Zinc finger and BTB domain-containing protein 12 (ZBTB12), Homo sapiens [Q9Y330]

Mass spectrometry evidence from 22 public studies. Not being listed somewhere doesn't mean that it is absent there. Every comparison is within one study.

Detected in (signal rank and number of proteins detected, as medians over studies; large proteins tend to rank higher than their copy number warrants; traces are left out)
- hESC-derived organoids: #3500 of 7200 (1 study)
- MCF-7 cells: #4000 of 7400 (1 study)
- Flp-In T-REx 293 cells: #4500 of 8300 (1 study)
- MV4-11 cells: #4400 of 7400 (1 study)
- SK-N-BE(2) cells: #4900 of 7600 (1 study)
- induced pluripotent stem cells: #5200 of 8000 (3 studies, 5100 to 5800)
- iPSC-derived cardiomyocytes: #6100 of 11000 (1 study)
- SH-SY5Y cells: #5700 of 8700 (1 study)
- Mast97 cells: #5800 of 8700 (1 study)
- MAST109 cells: #5900 of 8700 (1 study)
- HEK293 cells: #5900 of 8700 (1 study)

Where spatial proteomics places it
- nucleus: HEK293 cells, iNeurons
- high-density nucleosol, including ribosome: MCF7 cells

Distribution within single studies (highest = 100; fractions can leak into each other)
- HCC1187 cells 100, LCC2 cells 79, BT-549 cells 61, MCF7 cells 60, down to SK-BR-3 cells 29
- fractions of neural stem cells: nucleus 100, whole 22, cytosol 19

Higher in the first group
- E326K GCase overexpression vs empty vector [human Flp-In T-REx HEK293 cells inducibly expressing V5-FLAG-tagged GCase or empty vector]: 1.6× (n=2)
- large cell neuroendocrine carcinoma vs adenocarcinoma [early-stage non-small cell lung cancer tumours]: 1.8× (n=10)
- day 18 vs day 0 of neuronal induction, 3D culture [human ReNcell neural stem cells differentiated into neurons]: 1.6× (n=2)
- DOT1L inhibitor plus EZH2 inhibitor vs DMSO [human SU-DHL-6 diffuse large B cell lymphoma cells]: 1.6× (n=4)

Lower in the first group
- doxycycline-induced SPG7 E409Q vs uninduced (DMSO) [human HEK cells with inducible His-tagged SPG7]: 1.7× (n=5)
- day 1 vs day 0 of neuronal differentiation [H9 human embryonic stem cells differentiating into induced neurons by NGN2 induction]: 1.7× (n=2)
- day 2 vs day 0 of neuronal differentiation [H9 human embryonic stem cells differentiating into induced neurons by NGN2 induction]: 1.8× (n=2)
- iPSC 201B7 vs parental dermal fibroblasts [human induced pluripotent stem cells 201B7 vs human dermal fibroblasts HDF1388 in culture]: 3.5× (n=3)
- day 17 of differentiation vs day 0 [human induced pluripotent stem cells differentiated into keratinocytes in culture]: 2.6× (n=5)
- day 7 of neuronal differentiation vs undifferentiated iPSCs [human KOLF2.1J iPSCs differentiated into neurons in culture]: 2.1× (n=5)
- day 10 of neuronal differentiation vs undifferentiated iPSCs [human KOLF2.1J iPSCs differentiated into neurons in culture]: 5× (n=5)
- day 18 vs day 0 of neuronal induction, 2D culture [human ReNcell neural stem cells differentiated into neurons]: 1.4× (n=2)
- differentiation for 10 days vs undifferentiated, wild type [human SH-SY5Y neuroblastoma cells]: 1.9× (n=3)

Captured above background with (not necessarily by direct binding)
- FOXA1-BioID vs GFP-BioID [streptavidin pull-downs of BioID fusions from human NCI-H660 cells]: quantified only in FOXA1 bait (n=3)
- FOXA2-BioID vs GFP-BioID [streptavidin pull-downs of BioID fusions from human NCI-H660 cells]: quantified only in FOXA2 bait (n=3)

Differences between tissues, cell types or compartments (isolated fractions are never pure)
- nucleus vs whole cell input [human neural stem cells]: 3.8× higher (n=4)
- nucleus vs cytosol [human neural stem cells]: 4.5× higher (n=4)